**Rattus norvegicus Boll (Boule homolog, RNA binding protein)**

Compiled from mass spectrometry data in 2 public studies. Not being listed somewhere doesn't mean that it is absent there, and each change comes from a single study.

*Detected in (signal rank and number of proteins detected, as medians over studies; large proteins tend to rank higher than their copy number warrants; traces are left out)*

- testis  #1300 of 4400 (2 studies, 1200 to 1300)

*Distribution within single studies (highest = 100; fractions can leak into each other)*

- testis 100

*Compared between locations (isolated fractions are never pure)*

- Rattus norvegicus | testis vs kidney | quantified only in testis (n=4)